**Proteins in medium conditioned for 6 h by irradiated mouse 3T3-J2 feeder fibroblasts (standard-quality layer) (rows 1–272 of 1091)**

Mouse 3T3-J2 fibroblasts are lethally irradiated so they can no longer divide, then used as a feeder layer that supports the growth of epidermal keratinocyte stem cells. This page covers the proteins released into the culture medium by a standard-quality feeder layer during a 6-hour collection. Feeder quality refers to how well a layer supports epidermal stem cell expansion.

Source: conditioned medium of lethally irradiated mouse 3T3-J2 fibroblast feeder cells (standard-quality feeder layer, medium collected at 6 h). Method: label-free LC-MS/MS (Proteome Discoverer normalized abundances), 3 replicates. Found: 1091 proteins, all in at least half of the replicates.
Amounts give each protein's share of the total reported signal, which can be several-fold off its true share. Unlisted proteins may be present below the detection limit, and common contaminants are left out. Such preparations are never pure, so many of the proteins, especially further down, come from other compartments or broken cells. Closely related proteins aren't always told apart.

| rank | symbol | share (%) |
| --- | --- | --- |
| 1 | Fn1 | 8.3 |
| 2 | Col1a1 | 3.9 |
| 3 | Vcan | 3.8 |
| 4 | Mmp2 | 3.5 |
| 5 | Dpysl2 | 3.1 |
| 6 | Col1a2 | 2.8 |
| 7 | C3 | 2.4 |
| 8 | Col3a1 | 2 |
| 9 | Fbln2 | 2 |
| 10 | Dcn | 1.6 |
| 11 | Lamb1 | 1.5 |
| 12 | Aebp1 | 1.2 |
| 13 | Col4a2 | 1.1 |
| 14 | Anxa2 | 0.99 |
| 15 | S100a6 | 0.96 |
| 16 | Col6a1 | 0.93 |
| 17 | Eno1 | 0.91 |
| 18 | Pkm | 0.87 |
| 19 | Vim | 0.83 |
| 20 | Hspa8 | 0.8 |
| 21 | Msn | 0.76 |
| 22 | Col6a2 | 0.75 |
| 23 | Sparc | 0.75 |
| 24 | Hsp90ab1 | 0.75 |
| 25 | H2bc7 | 0.72 |
| 26 | Gsn | 0.72 |
| 27 | Col5a2 | 0.7 |
| 28 | Ppia | 0.69 |
| 29 | Col12a1 | 0.68 |
| 30 | Cfl1 | 0.68 |
| 31 | Plec | 0.67 |
| 32 | P4hb | 0.62 |
| 33 | Psap | 0.61 |
| 34 | Ldha | 0.6 |
| 35 | Nid1 | 0.6 |
| 36 | Col4a1 | 0.57 |
| 37 | Hspa5 | 0.56 |
| 38 | S100a4 | 0.56 |
| 39 | Cfh | 0.55 |
| 40 | Fstl1 | 0.55 |
| 41 | Hspg2 | 0.54 |
| 42 | Epb41l3 | 0.54 |
| 43 | Myh9 | 0.51 |
| 44 | Pcolce | 0.5 |
| 45 | Mdh2 | 0.48 |
| 46 | Pdia3 | 0.48 |
| 47 | Eef1a1 | 0.45 |
| 48 | Ywhaz | 0.45 |
| 49 | Eif3b | 0.44 |
| 50 | Lmna | 0.41 |
| 51 | Hsp90b1 | 0.39 |
| 52 | Calr | 0.39 |
| 53 | Ptma | 0.38 |
| 54 | Dhx15 | 0.38 |
| 55 | Serpinf1 | 0.38 |
| 56 | Prdx2 | 0.37 |
| 57 | Igfbp4 | 0.35 |
| 58 | Plod3 | 0.35 |
| 59 | H2ac7 | 0.34 |
| 60 | Rps27a | 0.33 |
| 61 | Bgn | 0.33 |
| 62 | Fbn1 | 0.32 |
| 63 | H3-5 | 0.32 |
| 64 | Sned1 | 0.32 |
| 65 | Eef2 | 0.31 |
| 66 | Gsto1 | 0.3 |
| 67 | Aldoa | 0.3 |
| 68 | Nme1 | 0.3 |
| 69 | Vcp | 0.3 |
| 70 | Calu | 0.29 |
| 71 | Actn4 | 0.29 |
| 72 | Dsp | 0.29 |
| 73 | Pgk1 | 0.28 |
| 74 | Flna | 0.28 |
| 75 | Anxa1 | 0.28 |
| 76 | Gapdh | 0.27 |
| 77 | Thbs2 | 0.27 |
| 78 | Tpi1 | 0.27 |
| 79 | H4c1 | 0.26 |
| 80 | Got2 | 0.26 |
| 81 | Cpe | 0.25 |
| 82 | Magoh | 0.25 |
| 83 | Timp2 | 0.25 |
| 84 | Apod | 0.25 |
| 85 | Ywhae | 0.24 |
| 86 | Actn1 | 0.24 |
| 87 | Plod1 | 0.24 |
| 88 | Calm2 | 0.23 |
| 89 | Ppp1ca | 0.23 |
| 90 | Ecm1 | 0.23 |
| 91 | Prdx1 | 0.22 |
| 92 | Tpm4 | 0.21 |
| 93 | Lamc1 | 0.21 |
| 94 | Lama4 | 0.2 |
| 95 | Dlk1 | 0.2 |
| 96 | Tmed9 | 0.2 |
| 97 | C1s1 | 0.2 |
| 98 | Tpm1 | 0.18 |
| 99 | S100a10 | 0.18 |
| 100 | Nedd4 | 0.18 |
| 101 | C1ra | 0.18 |
| 102 | Ncl | 0.17 |
| 103 | Actr3 | 0.17 |
| 104 | Ptx3 | 0.17 |
| 105 | Xpo1 | 0.17 |
| 106 | Cst3 | 0.17 |
| 107 | Ltbp4 | 0.17 |
| 108 | Postn | 0.17 |
| 109 | Txn | 0.17 |
| 110 | Ywhag | 0.16 |
| 111 | Anp32b | 0.16 |
| 112 | S100a11 | 0.15 |
| 113 | Efemp2 | 0.15 |
| 114 | Cacybp | 0.15 |
| 115 | Vcl | 0.15 |
| 116 | Igfbp7 | 0.15 |
| 117 | Tubb4b | 0.15 |
| 118 | Sptbn1 | 0.15 |
| 119 | Hspd1 | 0.15 |
| 120 | Nucb1 | 0.15 |
| 121 | Sptan1 | 0.15 |
| 122 | Lrp1 | 0.15 |
| 123 | Ppib | 0.14 |
| 124 | Fst | 0.14 |
| 125 | Thbs1 | 0.14 |
| 126 | Npc2 | 0.13 |
| 127 | Cltc | 0.13 |
| 128 | Anxa5 | 0.13 |
| 129 | Lgals3bp | 0.13 |
| 130 | Ogn | 0.13 |
| 131 | Rpl18 | 0.13 |
| 132 | App | 0.13 |
| 133 | Svep1 | 0.13 |
| 134 | Lamp2 | 0.13 |
| 135 | Pdia4 | 0.12 |
| 136 | H1-4 | 0.12 |
| 137 | Lox | 0.12 |
| 138 | Flnb | 0.12 |
| 139 | Tkt | 0.12 |
| 140 | Cp | 0.12 |
| 141 | Qsox1 | 0.11 |
| 142 | Serpinb6 | 0.11 |
| 143 | Hspe1 | 0.11 |
| 144 | Hnrnpa2b1 | 0.11 |
| 145 | Fbln1 | 0.11 |
| 146 | Idh1 | 0.11 |
| 147 | Cd63 | 0.11 |
| 148 | Glud1 | 0.11 |
| 149 | Mfge8 | 0.11 |
| 150 | Pgam1 | 0.11 |
| 151 | Pgd | 0.11 |
| 152 | Pxdn | 0.11 |
| 153 | Serpinh1 | 0.11 |
| 154 | Ctsl | 0.1 |
| 155 | Cavin1 | 0.1 |
| 156 | Rap1b | 0.1 |
| 157 | Serpina3n | 0.1 |
| 158 | Rnh1 | 0.1 |
| 159 | Hsp90aa1 | 0.1 |
| 160 | Npm1 | 0.1 |
| 161 | Ctsb | 0.099 |
| 162 | Dync1h1 | 0.097 |
| 163 | Ganab | 0.096 |
| 164 | Marcks | 0.095 |
| 165 | Hspa4 | 0.094 |
| 166 | Akr1b1 | 0.093 |
| 167 | Sdc4 | 0.093 |
| 168 | Set | 0.091 |
| 169 | Lgals1 | 0.09 |
| 170 | Man1a1 | 0.089 |
| 171 | Col5a1 | 0.089 |
| 172 | Pros1 | 0.088 |
| 173 | Myl6 | 0.088 |
| 174 | Bmp1 | 0.088 |
| 175 | Pfn1 | 0.088 |
| 176 | Jup | 0.088 |
| 177 | Atp5f1a | 0.088 |
| 178 | Gdi2 | 0.086 |
| 179 | Efemp1 | 0.086 |
| 180 | Ipo5 | 0.086 |
| 181 | Mdh1 | 0.086 |
| 182 | Pebp1 | 0.085 |
| 183 | Rps3 | 0.082 |
| 184 | Cct2 | 0.082 |
| 185 | Nme2 | 0.08 |
| 186 | Rps9 | 0.08 |
| 187 | Slc25a4 | 0.079 |
| 188 | Fth1 | 0.079 |
| 189 | Tagln2 | 0.078 |
| 190 | Flnc | 0.077 |
| 191 | Eif5a | 0.076 |
| 192 | Sod1 | 0.075 |
| 193 | Myof | 0.074 |
| 194 | Clstn1 | 0.073 |
| 195 | Prkcsh | 0.073 |
| 196 | Kif5b | 0.072 |
| 197 | H1-2 | 0.072 |
| 198 | Hdgf | 0.072 |
| 199 | Rtn4 | 0.07 |
| 200 | Rbp1 | 0.068 |
| 201 | Prdx6 | 0.068 |
| 202 | Cand1 | 0.066 |
| 203 | Agrn | 0.065 |
| 204 | Rps4x | 0.065 |
| 205 | Ezr | 0.064 |
| 206 | Cx3cl1 | 0.063 |
| 207 | Rpl7a | 0.063 |
| 208 | Tbca | 0.063 |
| 209 | Rpl7 | 0.062 |
| 210 | Lcn2 | 0.062 |
| 211 | Psma7 | 0.062 |
| 212 | Aco2 | 0.062 |
| 213 | Tpm3 | 0.062 |
| 214 | Rpl6 | 0.061 |
| 215 | Mvp | 0.06 |
| 216 | Npepps | 0.06 |
| 217 | Rps18 | 0.059 |
| 218 | Iqgap1 | 0.059 |
| 219 | Slc1a5 | 0.058 |
| 220 | Septin5 | 0.058 |
| 221 | Fasn | 0.058 |
| 222 | Idh2 | 0.058 |
| 223 | Cct8 | 0.058 |
| 224 | Anxa6 | 0.057 |
| 225 | Ctsd | 0.056 |
| 226 | Atp1a1 | 0.056 |
| 227 | Anxa4 | 0.055 |
| 228 | Prpf19 | 0.055 |
| 229 | Gda | 0.055 |
| 230 | Tnfaip6 | 0.054 |
| 231 | Rplp2 | 0.054 |
| 232 | Hnrnpf | 0.054 |
| 233 | Lta4h | 0.054 |
| 234 | Septin7 | 0.054 |
| 235 | Uggt1 | 0.053 |
| 236 | Ptms | 0.053 |
| 237 | B2m | 0.053 |
| 238 | Myo1c | 0.052 |
| 239 | Wdr1 | 0.052 |
| 240 | Atp5f1b | 0.052 |
| 241 | Rpl8 | 0.052 |
| 242 | Rpsa | 0.051 |
| 243 | Cyb5r3 | 0.051 |
| 244 | Rps11 | 0.049 |
| 245 | Man2b1 | 0.049 |
| 246 | Srsf1 | 0.049 |
| 247 | H1-5 | 0.049 |
| 248 | Anp32a | 0.049 |
| 249 | Psma3 | 0.048 |
| 250 | Pdia6 | 0.048 |
| 251 | Pdcd6ip | 0.048 |
| 252 | Tgfbr3 | 0.048 |
| 253 | Eif4a1 | 0.048 |
| 254 | Canx | 0.047 |
| 255 | Gnb2 | 0.047 |
| 256 | Lasp1 | 0.047 |
| 257 | Rcn1 | 0.047 |
| 258 | Niban2 | 0.046 |
| 259 | Rps8 | 0.046 |
| 260 | Fam3c | 0.046 |
| 261 | Rac1 | 0.045 |
| 262 | Vcam1 | 0.045 |
| 263 | Gpi | 0.045 |
| 264 | Ywhab | 0.045 |
| 265 | Ywhaq | 0.045 |
| 266 | Angptl2 | 0.044 |
| 267 | Anxa3 | 0.044 |
| 268 | Rps2 | 0.044 |
| 269 | Eef1d | 0.044 |
| 270 | Rps3a | 0.044 |
| 271 | Ran | 0.044 |
| 272 | Hsph1 | 0.044 |

Extracellular matrix proteins lead the list: fibronectin, type I, III, IV, V, VI and XII collagens, versican, decorin, fibulin-2, nidogen-1 and the collagen-processing enhancer Pcolce, together with the gelatinase Mmp2. Glycolytic enzymes, chaperones, cytoskeletal proteins and a histone are also present and most likely come from damaged or lysed cells rather than from secretion.